# FUN14 domain-containing protein 1 (FUNDC1), Homo sapiens

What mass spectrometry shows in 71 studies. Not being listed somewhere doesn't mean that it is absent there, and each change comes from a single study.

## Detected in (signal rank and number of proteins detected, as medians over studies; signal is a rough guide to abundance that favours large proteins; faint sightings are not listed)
myocardium	rank 1400 of 6000 (1 study)
heart left ventricle	rank 2000 of 5500 (1 study)
anterior lens capsule	rank 2100 of 5500 (1 study)
head and neck squamous cell carcinoma tumor	rank 2900 of 9200 (1 study)
right ventricle myocardium	rank 1600 of 2600 (1 study)
BE(2)-C cells	rank 2700 of 7400 (1 study)
germinal vesicle oocytes	rank 2500 of 6000 (1 study)
left ventricle myocardium	rank 1700 of 2700 (1 study)
iPSC-derived macrophages	rank 3200 of 9100 (1 study)
jejunal enterocytes	rank 2600 of 6200 (1 study)
heart	rank 2300 of 4400 (2 studies, 2100 to 2600)
perirhinal cortex	rank 2500 of 4900 (1 study)
bile duct	rank 2500 of 4600 (1 study)
left ventricle	rank 2700 of 5000 (3 studies, 1700 to 3900)
PC-3 cells	rank 3700 of 9000 (1 study)
paraganglioma	rank 2300 of 3500 (1 study)
jejunal mucosa	rank 3100 of 6400 (1 study)
blastocyst	rank 3000 of 5800 (1 study)
K562 cells	rank 3200 of 5900 (3 studies, 3000 to 5100)
jejunal enteroids	rank 3700 of 6700 (1 study)
T-REx-293 cells	rank 4200 of 8900 (1 study)
Calu-3 cells	rank 3900 of 7400 (1 study)
SW480 cells	rank 4300 of 8500 (1 study)
hepatocytes	rank 3400 of 5200 (1 study)
right atrium	rank 3500 of 5300 (1 study)
induced pluripotent stem cells	rank 4500 of 8700 (2 studies, 4300 to 4700)
interventricular septum	rank 3600 of 5400 (1 study)
NCI-H660 cells	rank 4700 of 9500 (1 study)
intestinal epithelial cell monolayers	rank 3600 of 5500 (1 study)
Calu-3 cells (Homo sapiens with Severe acute respiratory syndrome coronavirus 2)	rank 4200 of 7400 (1 study)
2-cell embryo	rank 3900 of 6100 (1 study)
left atrium	rank 3600 of 5300 (1 study)
mobilized peripheral blood CD34+ cells	rank 4700 of 8300 (1 study)
HMC3 cells	rank 4700 of 8200 (1 study)
Caco-2 cells (Homo sapiens with Severe acute respiratory syndrome coronavirus 2)	rank 4500 of 7400 (1 study)
HEK293T cells	rank 4800 of 8100 (1 study)
HEK293 cells	rank 4900 of 8400 (2 studies, 4200 to 5500)
Caco-2 cells	rank 4500 of 7400 (1 study)
SaOS-2 cells	rank 4400 of 7000 (1 study)
MCF7 cells	rank 4900 of 8200 (2 studies, 3900 to 6000)
NCI-H1975 cells	rank 4900 of 7900 (1 study)
NCI-H2030 cells	rank 5100 of 7900 (1 study)
embryonic stem cells	rank 4800 of 6900 (1 study)
IMR-90 cells	rank 5100 of 7500 (1 study)
A431 cells	rank 5300 of 7900 (1 study)
hippocampal graft (Homo sapiens with Mus musculus)	rank 5200 of 7600 (1 study)
leukemic stem/progenitor cells	rank 5500 of 7800 (1 study)
LPS141 cells	rank 5600 of 8200 (1 study)
TT cells	rank 5600 of 8100 (1 study)
ovarian tumor	rank 6100 of 8900 (1 study)
iPSC-derived cardiomyocytes	rank 6900 of 11000 (1 study)

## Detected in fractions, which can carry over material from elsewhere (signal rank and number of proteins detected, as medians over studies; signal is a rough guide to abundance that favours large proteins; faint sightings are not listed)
SK-N-AS cells, plasma membrane	rank 630 of 4400 (1 study)
NB-EBC1 cells, plasma membrane	rank 870 of 5000 (1 study)
HEK293F cells, microsomes	rank 930 of 3500 (1 study)
SK-N-BE(2)-C cells, plasma membrane	rank 1400 of 4900 (1 study)

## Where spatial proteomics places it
mitochondrion	NCI-H1568 cells, NCI-H1975 cells, NCI-H2009 cells, NCI-H727 cells, Flp-In 293 cells, HEK293 cells, iNeurons

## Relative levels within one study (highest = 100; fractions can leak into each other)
HCC1954 cells 100, BT-549 cells 100, HCC1569 cells 74, SK-BR-3 cells 73, down to HCC1187 cells 47
HCC1419 cells 100, MDA-MB-157 cells 96, T47D cells 89, MCF7 cells 83, down to CAL-51 cells 44
SUM185PE cells 100, BT-549 cells 94, MDA-MB-453 cells 84, MDA-MB-231 cells 78, down to HCC2157 cells 28
Kasumi-10 cells 100, TANOUE cells 81, MHH-CALL-2 cells 75, NALM-16 cells 75, down to NALL-1 cells 27
MCF7 cells 100, NCI-H1975 cells 59, A431 cells 56, NCI-H2030 cells 48, down to BLM cells 31

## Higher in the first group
riboflavin-deficient vs 1 µM riboflavin medium, 144 h [human A375 melanoma cells]: 1.9x (n=5)
TNFa-mix vs untreated [human Caco-2 cells]: 2x (n=6)
chronic heat stress 39 °C for 1 day vs 37 °C, Hsp90β knockout [human HEK293T cells]: 1.7x (n=3)
10 µM DUBTAC A1 (48 h) vs DMSO [human Huh7 cells]: 1.9x (n=3)
day 6 vs day 0 of neuronal differentiation [H9 human embryonic stem cells differentiating into induced neurons by NGN2 induction]: 1.3x (n=2)
day 8 vs day 0 of neuronal differentiation [H9 human embryonic stem cells differentiating into induced neurons by NGN2 induction]: 1.4x (n=2)
day 10 vs day 0 of neuronal differentiation [H9 human embryonic stem cells differentiating into induced neurons by NGN2 induction]: 1.4x (n=2)
day 12 vs day 0 of neuronal differentiation [H9 human embryonic stem cells differentiating into induced neurons by NGN2 induction]: 1.5x (n=2)
iPSC 201B7 vs parental dermal fibroblasts [human induced pluripotent stem cells 201B7 vs human dermal fibroblasts HDF1388 in culture]: 3x (n=3)
day 17 of differentiation vs day 0 [human induced pluripotent stem cells differentiated into keratinocytes in culture]: 2.6x (n=5)
ATP6V1E1 knockdown vs non-targeting control [lysosomes isolated by Lyso-IP from human K562 CRISPRi cells (total lysosomal extract)]: 2.6x (n=3)
crenolanib plus HPI-1 combination vs DMSO control [human MOLM-14 acute myeloid leukemia cells]: 1.9x (n=3)
temozolomide for 13 days vs untreated [human U251 glioblastoma cells under continuous temozolomide treatment]: 1.8x (n=5)
reconditioning with whole blood vs decellularized [tissue-engineered human veins]: 2.1x (n=15)

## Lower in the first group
22Rv1 prostate cancer cells vs benign RWPE-1 cells, both in MEM [human 22Rv1 prostate cancer cells vs human RWPE-1 benign prostate epithelial cells]: 2.5x (n=3)
ancestral SARS-CoV-2 (7 days) vs not infected [human Calu-3 lung adenocarcinoma cells]: 1.5x (n=3)
alpha variant SARS-CoV-2 (7 days) vs not infected [human Calu-3 lung adenocarcinoma cells]: 1.3x (n=3)
MG132 vs untreated, in wild type [mitochondria isolated from human HEK293 cells]: 2.7x (n=3)
passage 0 vs day 17 of differentiation [human induced pluripotent stem cells differentiated into keratinocytes in culture]: 2.1x (n=5)
day 21 of neuronal differentiation vs undifferentiated iPSCs [human KOLF2.1J iPSCs differentiated into neurons in culture]: 1.9x (n=5)
CDS2 knockout vs control sgRNA [human K562 leukemia cells]: 10x (n=4)
LNCaP prostate cancer cells vs benign RWPE-1 cells, both in MEM [human LNCaP prostate cancer cells vs human RWPE-1 benign prostate epithelial cells]: quantified only in RWPE-1 MEM (n=3)
large cell neuroendocrine carcinoma vs adenocarcinoma [early-stage non-small cell lung cancer tumours]: 1.3x (n=10)
EZH2 inhibitor vs DMSO [human OCI-Ly18 diffuse large B cell lymphoma cells]: 1.8x (n=4)
PC3 prostate cancer cells vs benign RWPE-1 cells, both in MEM [human PC3 prostate cancer cells vs human RWPE-1 benign prostate epithelial cells]: 1.9x (n=3)
10 µM TBBPA vs DMSO (8 days) [in vitro differentiated human SGBS adipocytes]: 1.9x (n=4)

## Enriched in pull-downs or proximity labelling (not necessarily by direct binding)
FLAG-GABARAPL1 pull-down vs control [anti-FLAG pull-downs from human HEK293T cells]: quantified only in GABARAPL1 WT (n=2)
TOMM22-FLAG pull-down vs empty vector pull-down [anti-FLAG pull-downs from mitochondria of human HEK293T cells]: 17x (n=4)
TOMM22-FLAG pull-down vs empty vector pull-down, both after tBu-PhoX crosslinking [anti-FLAG pull-downs from mitochondria of human HEK293T cells]: 29x (n=5)

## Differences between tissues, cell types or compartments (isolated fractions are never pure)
density fraction 7 (mitochondria-enriched EVs) vs fraction 4 (endo-lysosomal-enriched EVs) [extracellular vesicles isolated by density gradient from postmortem brain tissue of individuals with Alzheimer's disease]: 2.4x higher (n=8)

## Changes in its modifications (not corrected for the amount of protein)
S13 phosphorylation (Q8IVP5): CT45 siRNA vs control siRNA, untreated [human 59M ovarian cancer cells]: 2.2x lower (n=4)
S13 phosphorylation (Q8IVP5): cisplatin for 24 h vs untreated, V5-CT45 cells [human OVCAR5 ovarian cancer cells]: 2x lower (n=4)
S13 phosphorylation (Q8IVP5): 2 µM rosiglitazone vs solvent control [differentiated human SGBS adipocytes at day 12]: 3.5x higher (n=4)
S13 phosphorylation (Q8IVP5): differentiated adipocytes (solvent) vs preadipocytes [differentiated human SGBS adipocytes at day 12 vs human SGBS preadipocytes]: 2.5x higher (n=4)
S17 phosphorylation (Q8IVP5): 2 µM rosiglitazone vs solvent control [differentiated human SGBS adipocytes at day 12]: 4.7x higher (n=4)